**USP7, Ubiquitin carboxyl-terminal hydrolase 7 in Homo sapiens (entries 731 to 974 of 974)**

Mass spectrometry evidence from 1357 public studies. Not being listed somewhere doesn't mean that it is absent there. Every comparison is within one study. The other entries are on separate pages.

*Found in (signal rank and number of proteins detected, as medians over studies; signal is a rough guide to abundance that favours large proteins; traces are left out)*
• LOUCY cells; #1700 of 3600 (1 study)
• high-grade glioma; #1700 of 3500 (2 studies, 1500 to 1900)
• uterine fluid; #1400 of 2400 (1 study)
• CFPAC-1 cells; #1300 of 2200 (2 studies, 1300 to 1400)
• 786-O cells; #1300 of 1900 (2 studies, 1000 to 1500)
• podocytes; #1500 of 2700 (2 studies, 1100 to 1900)
• myocardium; #2300 of 6000 (1 study)
• anterior lens capsule; #2200 of 5500 (1 study)
• Huh-7 Lunet cells; #1500 of 2700 (1 study)
• thoracic aorta; #2400 of 6800 (1 study)
• dermis; #1500 of 2500 (2 studies, 1300 to 1700)
• PANC-1 and stellate cell co-culture; #1300 of 2000 (1 study)
• jejunal enteroids; #2400 of 6700 (1 study)
• kidney; #1900 of 3900 (5 studies, 1200 to 2200)
• sensorimotor cortex; #1700 of 3200 (1 study)
• middle temporal gyrus; #1700 of 3200 (1 study)
• bone marrow mesenchymal progenitor cells; #1800 of 3500 (1 study)
• sputum; #1500 of 2600 (1 study)
• glioblastoma tumor; #1700 of 3100 (1 study)
• mature monocyte-derived dendritic cells (Homo sapiens with human herpesvirus 2); #1900 of 3800 (1 study)
• CaOV3 cells; #2100 of 5000 (1 study)
• visceral adipose tissue; #1500 of 2400 (2 studies, 1400 to 1500)
• QH cells; #1800 of 3500 (1 study)
• HGEK-16 gingival keratinocytes (Homo sapiens with Aggregatibacter actinomycetemcomitans); #1800 of 3300 (1 study)
• HFF-1 cells (Homo sapiens with Monkeypox virus); #1700 of 3000 (1 study)
• microglia; #2700 of 7200 (1 study)
• primary hepatocytes; #2400 of 5400 (2 studies, 2200 to 2500)
• jejunal enterocytes; #2500 of 6200 (1 study)
• hepatocytes; #2100 of 4300 (6 studies, 1500 to 2900)
• jejunal mucosa; #2600 of 6400 (1 study)
• HGEK-16 gingival keratinocytes; #1800 of 3100 (1 study)
• proximal tubular epithelial cells; #2600 of 6400 (1 study)
• cardiac microtissue; #1900 of 3300 (1 study)
• tear fluid; #1800 of 3100 (3 studies, 530 to 2100)
• cardiac fibroblasts; #1800 of 3200 (2 studies, 1300 to 2400)
• HGEK-16 gingival keratinocytes (Homo sapiens with Aggregatibacter aphrophilus with Aggregatibacter actinomycetemcomitans); #1900 of 3300 (1 study)
• HGEK-16 gingival keratinocytes (Homo sapiens with Aggregatibacter aphrophilus); #1900 of 3300 (1 study)
• amniotic fluid cells; #1700 of 2700 (1 study)
• exocrine pancreas parenchyma; #1700 of 2500 (1 study)
• brown adipocytes; #1900 of 3100 (1 study)
• hepatocyte spheroids; #2000 of 3700 (1 study)
• BeWo b30 cells; #2200 of 4000 (1 study)
• intestine; #1700 of 2600 (1 study)
• WM-266-4 cells; #1700 of 2500 (1 study)
• left ventricle myocardium; #1800 of 2700 (1 study)
• myospheres; #1700 of 2500 (1 study)
• meninges; #1900 of 3100 (1 study)
• cytotrophoblast progenitor cells; #1900 of 2900 (1 study)
• medulla oblongata; #1900 of 2900 (1 study)
• bile duct; #2400 of 4600 (1 study)
• circulating osteoprogenitor cells; #1900 of 2900 (1 study)
• rectal cancer; #2300 of 4000 (1 study)
• heart; #2300 of 4200 (3 studies, 1500 to 2900)
• prostate tumor orthograft (Homo sapiens with Mus musculus); #2000 of 3100 (1 study)
• motor cortex; #2000 of 3000 (1 study)
• IMR-90 cells; #3200 of 7500 (1 study)
• interventricular septum; #2800 of 5400 (1 study)
• ABC-1 cells; #2200 of 3300 (1 study)
• germinal vesicle oocytes; #3000 of 6000 (1 study)
• femoral artery; #2500 of 3600 (1 study)
• right atrial appendage; #2600 of 3900 (1 study)
• cultured adipocytes; #3300 of 6000 (1 study)
• 2-cell embryo; #3600 of 6100 (1 study)
• bronchoalveolar lavage fluid; #3200 of 4600 (1 study)

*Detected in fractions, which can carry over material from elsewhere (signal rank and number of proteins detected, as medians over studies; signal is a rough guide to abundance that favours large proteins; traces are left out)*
• HEK293 cells, exported nanoparticle-condensate complexes; #39 of 2500 (1 study)
• fibroblasts, nucleus; #190 of 6600 (1 study)
• fibroblasts, nucleus (Homo sapiens with Murine respirovirus); #210 of 6600 (1 study)
• HEK293 cells, chromatin; #270 of 4500 (1 study)
• iPSC-derived cortical neurons, insoluble fraction; #230 of 3200 (1 study)
• DiFi cells, extracellular nanoparticles; #150 of 1300 (1 study)
• K562 cells, NP-40-soluble fraction; #320 of 5400 (1 study)
• HEK293T cells, gel filtration complex fractions; #210 of 1500 (1 study)
• naive pluripotent stem cells, chromatin; #400 of 5600 (1 study)
• Huh7 cells, nucleus; #350 of 4200 (1 study)
• C-33 A cells, cytoplasm; #260 of 2300 (1 study)
• Huh7 cells, cytoplasm; #450 of 5700 (1 study)
• REH cells, nucleus; #220 of 1400 (1 study)
• MHCCLM3 cells, extracellular vesicles; #240 of 1500 (1 study)
• HCT116 cells, cytoplasm; #340 of 3000 (2 studies, 270 to 400)
• HBEC34-KT cells, culture medium; #470 of 5000 (1 study)
• fibroblasts, cytosol (Homo sapiens with Murine respirovirus); #510 of 5900 (1 study)
• pancreatic cancer cell lines, culture medium; #440 of 4100 (1 study)
• HEK293 cells, nucleoplasm; #430 of 4000 (1 study)
• MIHA cells, extracellular vesicles; #290 of 1800 (1 study)
• MHCC97L cells, extracellular vesicles; #270 of 1500 (1 study)
• angular gyrus, sarkosyl-insoluble fraction; #610 of 7500 (1 study)
• cerebral cortex, synaptoneurosomes; #520 of 5400 (1 study)
• fibroblasts, cytosol; #570 of 6100 (1 study)
• RPMI 8226 cells, cell surface; #390 of 2900 (2 studies, 380 to 400)
• SU-DHL-5 cells, chromatin; #430 of 3400 (1 study)
• HAP1 cells, nucleus; #370 of 2400 (1 study)
• Jurkat cells, extracellular vesicles; #480 of 4100 (2 studies, 470 to 500)
• U2OS cells, nucleus; #420 of 3100 (1 study)
• HCT116 cells, nucleus; #460 of 3500 (3 studies, 140 to 610)
• lung cancer cell lines, culture medium; #500 of 4100 (1 study)
• colorectal cancer cell lines, culture medium; #500 of 4100 (1 study)
• LS1034 cells, culture medium; #600 of 5700 (1 study)
• plasma cells, cell surface; #480 of 3500 (1 study)
• HNSCC cell lines, culture medium; #450 of 3000 (1 study)
• angular gyrus, Sarkosyl-soluble fraction; #560 of 4000 (1 study)
• HEK293 cells, cytosol; #520 of 3500 (1 study)
• U2OS cells, microtubule-enriched residue; #480 of 2800 (1 study)
• HEK293T cells, microsomes; #730 of 6400 (1 study)
• cancer-associated fibroblasts, culture medium; #590 of 4100 (1 study)
• HEK293T cells, FUS droplets; #460 of 2400 (1 study)
• LNCaP cells, extracellular vesicles; #580 of 3800 (1 study)
• PC-3 cells, membranes; #660 of 4600 (1 study)
• glioblastoma cells, culture medium; #470 of 2300 (2 studies, 410 to 530)
• KBM-7 cells, chromatin; #560 of 3200 (1 study)
• N/TERT keratinocytes, cell surface; #540 of 2800 (1 study)
• metastatic melanoma tissue, extracellular vesicles; #800 of 6000 (1 study)
• Jurkat cells, nucleus; #450 of 1900 (1 study)
• MDA-MB-231 cells, sheddome supernatant; #480 of 2100 (1 study)
• ARH-77 cells, cell surface; #560 of 2500 (1 study)
• HEK293F cells, nucleus; #810 of 5100 (1 study)
• MCF-7 cells, extracellular vesicles; #520 of 2100 (3 studies, 180 to 670)
• HEK293 cells, soluble fraction; #770 of 4300 (1 study)
• HEK293T cells, REEP5-positive ER membrane vesicles; #710 of 3700 (1 study)
• HUVEC, extracellular matrix deposit; #510 of 1700 (1 study)
• RS4;11 cells, cell surface; #640 of 2600 (1 study)
• HEK293 cells, Sarkosyl-soluble fraction; #740 of 3300 (1 study)
• PANC-1 cells, culture medium; #690 of 2800 (1 study)
• kidney organoids, cellular fraction; #830 of 4100 (1 study)
• MEG-01 cells, secretome; #630 of 2300 (1 study)
• HCT116 cells, culture medium; #640 of 2400 (1 study)
• K562 cells, lysosomal insoluble fraction; #800 of 3600 (1 study)
• MM.1S cells, cell surface; #740 of 2900 (1 study)
• fetal cortex cerebroids, insoluble extracellular matrix fraction; #690 of 2500 (1 study)
• Expi293F cells, extracellular vesicles; #740 of 2900 (1 study)
• K562 cells, lysosomes; #880 of 3700 (1 study)
• AMO-1 cells, cell surface; #740 of 2600 (3 studies, 330 to 740)
• BV-173 cells, cell surface; #740 of 2500 (1 study)
• fetal cortex cerebroids, cellular CHAPS-soluble fraction; #770 of 2700 (1 study)
• BLaER1 cells, chromatin; #1000 of 4800 (1 study)
• spinal cord, synaptoneurosomes; #1200 of 5500 (1 study)
• cerebral cortex, microvessels; #1200 of 6100 (1 study)
• RPE1 cells, chromatin; #1100 of 4600 (1 study)
• engineered vascular tissue, ECM-enriched extract (guanidine); #1500 of 7800 (1 study)
• LAPC-4 cells, extracellular vesicles; #1200 of 5600 (1 study)
• fibroblasts, organelles; #1400 of 6700 (1 study)
• fibroblasts, organelles (Homo sapiens with Murine respirovirus); #1600 of 6700 (1 study)
• A549 cells, early endosomes (Homo sapiens with Influenza A virus); #1700 of 7400 (1 study)
• NGP cells, plasma membrane; #1500 of 5500 (1 study)
• engineered vascular tissue, soluble extract; #1800 of 8100 (1 study)
• glioblastoma cells, mitochondria-associated membranes; #1800 of 7500 (1 study)
• iPSC-derived cardiac fibroblast matrix, decellularized extracellular matrix; #1700 of 5700 (1 study)
• A549 cells, late endosomes (Homo sapiens with Influenza A virus); #1900 of 7200 (1 study)
• IMR-90 cells, soluble fraction; #2100 of 7100 (1 study)

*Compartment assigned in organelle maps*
• nucleus; NCI-H1568 cells, NCI-H1975 cells, NCI-H2009 cells, NCI-H727 cells, Flp-In 293 cells, HEK293 cells, SGBS preadipocytes, HCT116 cells
• cytosol; THP-1 cells, iNeurons, A549 cells

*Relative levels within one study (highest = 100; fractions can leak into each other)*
• SUM185PE cells 100, MDA-MB-453 cells 74, HCC1599 cells 66, MDA-MB-231 cells 58, down to HCC1937 cells 46
• Kupffer cells 100, liver sinusoidal endothelial cells 100, hepatic stellate cells 57, hepatocytes 40
• induced pluripotent stem cells 100, embryoid bodies 97, foreskin fibroblasts 56
• RS4;11 cells cell surface 100, EBV B lymphoblastoid cells cell surface 65, BV-173 cells cell surface 64, SUP-B15 cells cell surface 53, down to BEL-1 cells cell surface 33
• UT-7 cells 100, SET-2 cells 83, SD-1 cells 78, MV4-11 cells 75, down to Kasumi-1 cells 35
• TT cells 100, SU.86.86 cells 80, KYSE-270 cells 78, COR-L24 cells 38
• 2102Ep cells 100, embryonic stem cells 75, foreskin fibroblasts 16
• HCT116 cells 100, U2OS cells 77, HEK293T cells 71, RPE1 cells 57
• HepG2 cells 100, HuH-6 cells 58, HLF cells 48, HuH-1 cells 44, down to SNU-387 cells 28
• AsPC-1 cells 100, PANC-1 cells 59, MIA PaCa-2 cells 50, Panc 10.05 cells 45, down to SW1990 cells 38
• HepG2 cells 100, Huh-6 cells 58, HLF cells 47, HuH-1 cells 44, down to SNU-387 cells 28
• GIN31 cells 100, GIN8 cells 68, GIN28 cells 51, astrocytes 36
• PANC-1 cells 100, PANC-1 and stellate cell co-culture 64, pancreatic stellate cells 11
• IGROV1 cells 100, JHOC-5 cells 93, SK-OV-3 cells 90, A2780 cells 89, down to CaOV3 cells 49
• reticulocytes 100, bone marrow reticulocytes 65, red blood cells 33
• fractions of MDA-MB-231 cells: small extracellular vesicles 100, blebbisomes 53, large extracellular vesicles 45, motile vesicles 43

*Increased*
• triple-negative breast tumor vs matched adjacent non-tumor tissue — surgically resected breast tissue from patients with triple-negative breast cancer — 1.5x (n=9)
• conversion into adipocyte-like cells vs non-converted fibroblasts — normal human dermal fibroblasts cultured in vitro — 3.6x (n=6)
• neoplastic parenchyma vs histologically healthy acinar parenchyma — microdissected parenchymal regions of pancreas from pancreatic ductal adenocarcinoma patients — 2.6x (n=9)
• heat shock vs control — crude chromatin fraction of human HEK293 cells — 1.7x (n=3)
• heat shock followed by recovery vs control — crude chromatin fraction of human HEK293 cells — 1.5x (n=3)
• MG132 vs DMSO in cysteine-free medium — human HEK293T cells — 2.2x (n=4)
• HNF4A DNA-binding domain deletion vs wild type, at day 9 — hepatic progenitor cells (day 9 of differentiation) derived from human embryonic stem cells — 1.5x (n=4)
• HNF4A DNA-binding domain deletion vs wild type, at day 16 — immature hepatocytes (day 16 of differentiation) derived from human embryonic stem cells — 1.7x (n=4)
• iPSC 201B7 vs parental dermal fibroblasts — human induced pluripotent stem cells 201B7 vs human dermal fibroblasts HDF1388 in culture — 2.9x (n=3)
• aneurysm tissue without thrombus vs control aorta — infrarenal abdominal aorta tissue from human adults — 2.5x (n=5)
• chronic BRAF-inhibitor resistant vs parental, both DMSO-treated — human K029A melanoma cells — 1.4x (n=3)
• chromophobe renal cell carcinoma tumour vs adjacent healthy kidney tissue — adjacent non-tumour kidney tissue from patients with chromophobe renal cell carcinoma — 2.7x (n=10)
• hepatocellular carcinoma tumor vs adjacent non-tumor tissue — liver tissue from patients with hepatocellular carcinoma — 1.9x (n=124)
• LNCaP prostate cancer cells vs benign RWPE-1 cells, both in MEM — human LNCaP prostate cancer cells vs human RWPE-1 benign prostate epithelial cells — 1.7x (n=3)
• fibrotic uninvolved airways vs non-fibrotic control airways — airway cells laser-microdissected from human lung tissue sections — 2.1x (n=6)
• 100 nM crenolanib vs DMSO control — extracellular vesicles secreted by human MOLM-14 acute myeloid leukemia cells — 1.5x (n=3)
• 10 nM crenolanib plus 50 nM HPI-1 vs DMSO control — extracellular vesicles secreted by human MOLM-14 acute myeloid leukemia cells — 1.3x (n=3)
• day 10 vs day 1 of differentiation, without IGF1 — primary human myotubes differentiated in culture from skeletal muscle myoblasts in serum-free medium — 1.9x (n=4)
• day 10 vs day 1 of differentiation, with IGF1 — primary human myotubes differentiated in culture from skeletal muscle myoblasts in serum-free medium — 2.2x (n=4)
• abrocitinib 4 weeks vs before treatment, lesional skin — skin tape strips from adults with moderate-to-severe atopic dermatitis, abrocitinib arm — 1.8x (n=11)
• periprosthetic joint infection vs non-infectious arthroplasty failure — sonicate fluid from arthroplasty components removed at revision surgery from people — 2x (n=24)
• TNF plus cycloheximide (24 h) vs before treatment — culture supernatant of human THP-1 cells — 1.6x (n=4)
• etoposide-resistant WERI-ETOR vs parental WERI-RB1 — human WERI-RB1 retinoblastoma cells — 1.7x (n=5)

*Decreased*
• Alzheimer's disease vs age-matched controls — angular gyrus of human brain, sarkosyl-insoluble fraction — 1.5x (n=44)
• day 12 of hepatogenic differentiation vs day 0 undifferentiated — human induced pluripotent stem cells undergoing hepatogenic differentiation — 1.9x (n=4)
• day 12 of HC3X differentiation vs day 0 undifferentiated — human induced pluripotent stem cells undergoing hepatogenic differentiation — 1.8x (n=4)
• day 20 of HC3X differentiation vs day 0 undifferentiated — human induced pluripotent stem cells undergoing hepatogenic differentiation — 2.4x (n=4)
• HNF4A SUMO consensus motif mutant (K365R, D367A) vs wild type, at day 9 — hepatic progenitor cells (day 9 of differentiation) derived from human embryonic stem cells — 2.1x (n=4)
• ionizing radiation-induced senescence vs proliferating cells — human hTERT RPE-1 retinal pigment epithelial cells — 1.8x (n=4)
• day 40 neurons vs undifferentiated iPSCs — human iPSC-derived NGN2-induced glial-free excitatory neurons (igNeurons) differentiated from iPSCs — 1.6x (n=3)
• day 60 vs day 5 of maturation, wild type — human iPSC-derived cardiomyocytes — 2.6x (n=3)
• day 4 of differentiation vs day 0 iPSCs — human Ff-I01 iPSCs differentiated into hepatocyte-like cells in 2D culture — 1.4x (n=2)
• day 7 of differentiation vs day 0 iPSCs — human Ff-I01 iPSCs differentiated into hepatocyte-like cells in 2D culture — 1.5x (n=3)
• day 9 of differentiation vs day 0 iPSCs — human Ff-I01 iPSCs differentiated into hepatocyte-like cells in 2D culture — 1.4x (n=3)
• day 11 of differentiation vs day 0 iPSCs — human Ff-I01 iPSCs differentiated into hepatocyte-like cells in 2D culture — 1.5x (n=3); this study has 3 more such comparisons
• ATP6V1E1 knockdown vs non-targeting control — lysosomes isolated by Lyso-IP from human K562 CRISPRi cells (total lysosomal extract) — 1.4x (n=3)
• imatinib-resistant ImR vs parental K562, both drug-free — human K562 chronic myeloid leukemia cells and their imatinib-resistant derivative ImR — 1.4x (n=4)
• differentiation day 3 (72 h) vs proliferating myoblasts (day -1) — immortalized human KM155C25 skeletal muscle satellite cells — 1.5x (n=3)
• differentiation day 4 (96 h) vs proliferating myoblasts (day -1) — immortalized human KM155C25 skeletal muscle satellite cells — 1.6x (n=3)
• lung adenocarcinoma vs matched adjacent normal lung — surgically resected lung tissue from lung adenocarcinoma patients — 5.5x (n=22)
• M1 macrophages vs monocytes — monocyte-derived myeloid cells from healthy human blood donors vs monocytes from healthy human blood donors — 2.2x (n=3)
• M2 macrophages vs monocytes — monocyte-derived myeloid cells from healthy human blood donors vs monocytes from healthy human blood donors — 2.1x (n=3)
• palbociclib (7 days) vs DMSO, in serum-containing medium — human MDA-MB-231 breast cancer cells — 1.5x (n=2)
• palbociclib (7 days) vs DMSO, serum-free medium for the last 24 h — human MDA-MB-231 breast cancer cells — 1.5x (n=3)
• MDA-MB-231 triple-negative breast cancer cells vs non-tumorigenic MCF-10A cells — human MDA-MB-231 breast cancer cells vs human MCF-10A breast epithelial cells — 1.5x (n=9)
• formalin-fixed paraffin-embedded vs fresh frozen preservation — WHO grade I meningioma tumour tissue from patients — 1.8x (n=8)
• DOT1L inhibitor plus EZH2 inhibitor vs DMSO — human OCI-Ly18 diffuse large B cell lymphoma cells — 1.6x (n=4)
• cisplatin-induced drug-resistant cells vs parental — single human PC3 prostate cancer cells — 2x (n=72)
• erythrocytes vs circulating reticulocytes — human erythrocytes isolated from peripheral blood vs human circulating reticulocytes isolated from peripheral blood — 2.9x (n=4)
• day 8 vs day 0 of neuronal induction, 2D culture — human ReNcell neural stem cells differentiated into neurons — 1.5x (n=2)
• day 18 vs day 0 of neuronal induction, 2D culture — human ReNcell neural stem cells differentiated into neurons — 1.7x (n=2)
• day 8 vs day 0 of neuronal induction, 3D culture — human ReNcell neural stem cells differentiated into neurons — 1.4x (n=2)
• day 18 vs day 0 of neuronal induction, 3D culture — human ReNcell neural stem cells differentiated into neurons — 1.4x (n=2)
• heterozygous USP7 knockout vs wild type, undifferentiated — human SH-SY5Y neuroblastoma cells — 2.6x (n=3)
• heterozygous USP7 knockout vs wild type, differentiated — human SH-SY5Y neuroblastoma cells — 2.5x (n=3)
• FT671 vs DMSO, undifferentiated — human SH-SY5Y neuroblastoma cells — 1.7x (n=3)
• aging vs control — human WI-38 fibroblast cells — 1.5x

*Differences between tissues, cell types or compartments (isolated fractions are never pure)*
• embryonal carcinoma cells vs foreskin fibroblasts — Homo sapiens — 6.6x higher (n=3)
• nucleus vs cytoplasm in mock-infected cells — Homo sapiens cultured cells — 4.6x higher (n=4)
• embryonic stem cells vs foreskin fibroblasts — Homo sapiens — 4.7x higher (n=3)
• fibroblastic foci vs IPF alveoli — laser-capture microdissected formalin-fixed lung tissue from humans — 2.2x lower (n=12)
• fibroblasts vs iPSCs — Homo sapiens — 1.7x lower (n=3)
• foreskin fibroblasts vs H9 embryonic stem cells — Homo sapiens — 1.5x lower (n=3)
• foreskin fibroblasts vs HS980 embryonic stem cells — Homo sapiens — 1.6x lower (n=3)
• nuclear vs cytoplasmic fraction, mock-infected — Homo sapiens foreskin fibroblasts — 1.9x higher (n=3)
• nuclear fraction vs cytoplasmic fraction — Homo sapiens HEK293F cells — 3.2x higher (n=4)
• HepG2 cells vs PH5CH hepatocytes — Homo sapiens — 2.8x higher (n=3)
• HUVECs vs iPSCs — Homo sapiens — 1.7x lower (n=3)
• KURAMOCHI vs CAOV3 cells — Homo sapiens — 1.5x higher (n=6)
• liver sinusoidal endothelial cells vs hepatocytes — Homo sapiens — 2.5x higher (n=3)
• MoVes vs small EVs — extracellular vesicles from human MDA-MB-231 breast cancer cells — 2.2x lower (n=3)
• hSYN1::dTomato+ neurons vs SOX2::EGFP+ progenitors at day 40 — Homo sapiens — 1.3x higher (n=3)
• small extracellular vesicles vs cell lysate — human SW480 colorectal cancer cells — quantified only in SW480 lysate (n=3)
• small membrane-bound remnants vs cell lysate — human SW620 colorectal cancer cells — 1.9x lower (n=3)
• extracellular vesicles vs whole cell lysate — Homo sapiens trophectoderm stem cells — 1.8x lower (n=6)

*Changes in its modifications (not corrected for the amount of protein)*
• K595 acetylation (Q93009): HDAC3 knockout with catalytically inactive HDAC3 vs wild type — human HAP1 cells — 1.4x higher (n=3)
• K934 ubiquitination (GlyGly-Lys) (Q93009): SARS-CoV-2 infection (24 h) vs mock — human A549-ACE2 cells — 2x higher (n=4)
• S18 phosphorylation (Q93009): okadaic acid vs untreated — human retinal pigment epithelial cells — 1.4x lower (n=3)